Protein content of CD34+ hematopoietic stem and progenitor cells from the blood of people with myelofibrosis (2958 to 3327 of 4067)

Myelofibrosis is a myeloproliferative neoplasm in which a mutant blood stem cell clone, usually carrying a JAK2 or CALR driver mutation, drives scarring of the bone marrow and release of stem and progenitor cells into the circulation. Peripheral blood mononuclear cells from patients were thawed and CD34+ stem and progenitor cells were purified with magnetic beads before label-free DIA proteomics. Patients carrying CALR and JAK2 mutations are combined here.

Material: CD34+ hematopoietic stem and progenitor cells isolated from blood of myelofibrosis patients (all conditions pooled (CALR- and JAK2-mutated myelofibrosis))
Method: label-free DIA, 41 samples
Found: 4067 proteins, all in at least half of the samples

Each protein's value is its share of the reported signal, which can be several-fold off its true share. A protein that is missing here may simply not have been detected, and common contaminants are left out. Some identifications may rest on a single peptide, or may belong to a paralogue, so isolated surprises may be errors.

rank	symbol	share (ppm)
2958	MIA2	52
2959	ATRX	52
2960	PDK3	52
2961	TSR1	52
2962	RRP1B	52
2963	LPXN	52
2964	EPM2AIP1	52
2965	SCAF11	52
2966	CERS2	52
2967	CLIP1	52
2968	CLASP1	52
2969	SCAMP1	52
2970	STAT2	52
2971	COMMD9	52
2972	STXBP5	52
2973	GC	52
2974	VPS37B	52
2975	PDXK	52
2976	TJP2	51
2977	NELFE	51
2978	MRPS18B	51
2979	VTI1A	51
2980	STRBP	51
2981	MRPL58	51
2982	MORF4L1	51
2983	FLI1	51
2984	SEL1L	51
2985	NT5C	51
2986	SERPINB10	51
2987	WDR12	51
2988	SNX27	51
2989	NELFA	51
2990	TUBB4A	51
2991	DNPH1	51
2992	BTK	51
2993	SNX17	51
2994	PTPRCAP	51
2995	MTHFD2	51
2996	GLTP	51
2997	ZNF609	51
2998	MFN1	51
2999	LACTB2	51
3000	DHX38	51
3001	MTFR1L	51
3002	OSBPL1A	51
3003	ARL8B	51
3004	PIK3CD	51
3005	ACSM3	51
3006	PCYT2	51
3007	ABI1	51
3008	NOL7	51
3009	RAB4B	51
3010	BET1	51
3011	GLUL	51
3012	MVD	51
3013	XPO5	50
3014	MACROH2A2	50
3015	PDP1	50
3016	CD109	50
3017	LEMD2	50
3018	AHSP	50
3019	PHKB	50
3020	DNAJB6	50
3021	STAT5A	50
3022	THOC6	50
3023	PIP4K2B	50
3024	RAB35	50
3025	CMIP	50
3026	GNB1	50
3027	PAPOLA	50
3028	TRAPPC10	50
3029	WBP2	50
3030	SYAP1	50
3031	MRPL9	50
3032	CUX1	50
3033	AIMP2	50
3034	EHMT1	50
3035	CRIP1	50
3036	RBBP5	50
3037	DHX16	50
3038	VAMP2	50
3039	HSPA14	50
3040	DNAJC19	50
3041	CTNNA1	50
3042	ARID1B	50
3043	FAM120B	49
3044	DDX27	49
3045	ABCD3	49
3046	EPDR1	49
3047	PRPF38A	49
3048	PAIP1	49
3049	ELP6	49
3050	ARFGEF1	49
3051	UBFD1	49
3052	PLTP	49
3053	POLR2G	49
3054	NT5DC1	49
3055	GNB4	49
3056	CARM1	49
3057	HDHD3	49
3058	GBF1	49
3059	CNST	49
3060	ESAM	49
3061	TARS2	49
3062	MRPL55	49
3063	RTN1	49
3064	TTC37	49
3065	GPALPP1	49
3066	MLH1	49
3067	EMC7	49
3068	RAP1GAP2	49
3069	FOXRED1	49
3070	NFS1	48
3071	WDR11	48
3072	POM121C	48
3073	DIDO1	48
3074	PM20D2	48
3075	GRK6	48
3076	APOC2	48
3077	CCDC93	48
3078	SIAE	48
3079	CARD16	48
3080	BICD2	48
3081	MBD2	48
3082	NOP16	48
3083	SLC4A1	48
3084	PEX14	48
3085	GNG11	48
3086	HRG	48
3087	PRTFDC1	48
3088	DDX54	48
3089	SPAG7	48
3090	RFC1	48
3091	BOD1L1	48
3092	RRP8	48
3093	NR2C2	48
3094	SPECC1	48
3095	MARCHF5	48
3096	RCL1	48
3097	NIBAN2	47
3098	DSP	47
3099	ELMOD2	47
3100	VPS13A	47
3101	ANKRD13A	47
3102	CNOT9	47
3103	PIGS	47
3104	CCDC86	47
3105	AGFG1	47
3106	URI1	47
3107	GTF2A1	47
3108	LMAN2L	47
3109	ING1	47
3110	HMOX1	47
3111	PNPLA6	47
3112	CDK9	47
3113	EXOSC2	47
3114	MFF	47
3115	HDAC6	47
3116	LAS1L	47
3117	NTPCR	47
3118	CAMK2G	47
3119	PGM2L1	47
3120	TMX2	47
3121	BMP2K	46
3122	P4HA1	46
3123	KIAA0513	46
3124	TOM1L2	46
3125	ASAP1	46
3126	SEC24D	46
3127	RMDN3	46
3128	NOP14	46
3129	HMBS	46
3130	FN3KRP	46
3131	ANKRD44	46
3132	SRSF10	46
3133	INPP4A	46
3134	SLC33A1	46
3135	SETD3	46
3136	PDE6D	46
3137	DDB2	46
3138	SUGP2	46
3139	WIZ	46
3140	GRSF1	46
3141	PPP1R12C	46
3142	BAG1	46
3143	ZW10	46
3144	NR2C2AP	46
3145	THEMIS2	46
3146	DNAJC17	46
3147	INPP5B	46
3148	ASL	46
3149	STX11	46
3150	MAK16	46
3151	AGO1	46
3152	SLFN5	46
3153	MAGED2	45
3154	RGS18	45
3155	PTPN23	45
3156	ANK1	45
3157	FLAD1	45
3158	PTRH2	45
3159	RAPGEF6	45
3160	GDAP1	45
3161	EMC8	45
3162	RPL37A	45
3163	CCDC22	45
3164	TTC5	45
3165	ZC3H14	45
3166	ATP6V0A1	45
3167	HMG20A	45
3168	STAM2	45
3169	EPB41L2	45
3170	PAAF1	45
3171	EHHADH	45
3172	MANBA	45
3173	METTL7A	45
3174	MTOR	45
3175	PNPT1	45
3176	TOR1B	45
3177	ITGAX	45
3178	WDR70	45
3179	DNAJC5	45
3180	PPP2R5E	45
3181	ZCCHC17	45
3182	EMC2	45
3183	CTPS2	44
3184	NPC1	44
3185	VPS18	44
3186	STX8	44
3187	SIL1	44
3188	ARMT1	44
3189	STX4	44
3190	ATP6V0A2	44
3191	SUGP1	44
3192	SERPINB2	44
3193	FNTB	44
3194	MMTAG2	44
3195	GAK	44
3196	POLG2	44
3197	VCPIP1	44
3198	SIRT2	44
3199	BRCC3	44
3200	CA1	44
3201	TCEAL4	44
3202	SCRN3	44
3203	RBX1	44
3204	DUS3L	44
3205	PUDP	44
3206	LIPA	44
3207	CSNK2A2	44
3208	MCRIP1	44
3209	ZNF185	44
3210	RASA3	44
3211	NCKIPSD	44
3212	STK39	44
3213	SEMA4D	44
3214	MGLL	44
3215	GIGYF2	44
3216	ZC3H18	44
3217	ARHGAP30	44
3218	CLIP2	44
3219	DNAJC10	44
3220	ARF6	44
3221	EXOSC9	43
3222	EXOC8	43
3223	COX20	43
3224	GTF2F1	43
3225	ALG9	43
3226	MRPL30	43
3227	NUP37	43
3228	FAM50A	43
3229	ICAM1	43
3230	BLOC1S6	43
3231	LEMD3	43
3232	ACAP2	43
3233	BMS1	43
3234	GMIP	43
3235	GHDC	43
3236	CTR9	43
3237	FGFR1OP2	43
3238	CMPK2	43
3239	CYB561D2	43
3240	ASPSCR1	43
3241	NFU1	43
3242	PELP1	43
3243	DHX30	43
3244	RALA	43
3245	HSDL1	43
3246	RBBP6	43
3247	EPHX2	43
3248	PDXP	43
3249	DDX58	43
3250	CWC22	43
3251	CCDC124	43
3252	MTX2	43
3253	APOC1	43
3254	VPS33A	43
3255	DRAP1	43
3256	RABEP1	43
3257	SIRPA	43
3258	NUDT16	43
3259	DCAKD	43
3260	MBD1	43
3261	FOCAD	43
3262	DDAH1	43
3263	MRTO4	42
3264	EEA1	42
3265	RAP2B	42
3266	EFL1	42
3267	STX5	42
3268	RABL6	42
3269	MRPS2	42
3270	SHPK	42
3271	EXOC6	42
3272	STX12	42
3273	SLC16A3	42
3274	OSTC	42
3275	PPP1R21	42
3276	GATB	42
3277	GUCY1B1	42
3278	NSMCE4A	42
3279	VWA5A	42
3280	ARL8A	42
3281	GATM	42
3282	HLA-DMA	42
3283	RTF2	42
3284	PTPN7	42
3285	MLF2	42
3286	UTRN	42
3287	PPARD	42
3288	UBP1	42
3289	ANAPC7	42
3290	AHCYL2	42
3291	PON1	42
3292	ABHD11	42
3293	RTCA	42
3294	SEH1L	42
3295	PLS3	42
3296	CRYZL1	42
3297	SPARC	42
3298	SASH3	42
3299	XPO4	41
3300	HYI	41
3301	OTULINL	41
3302	LY75	41
3303	LSM14A	41
3304	OSBPL11	41
3305	GK	41
3306	SSBP2	41
3307	CTSC	41
3308	NUDT2	41
3309	PSMG1	41
3310	NAA25	41
3311	PANK4	41
3312	SCYL2	41
3313	TFIP11	41
3314	SLC9A9	41
3315	RBM42	41
3316	DAB2	41
3317	TRAFD1	41
3318	EPB41L3	41
3319	DDX19A	41
3320	RAB44	41
3321	EI24	41
3322	MRPL48	41
3323	CYBRD1	41
3324	NME3	41
3325	LSM1	41
3326	LCMT1	41
3327	RBM27	41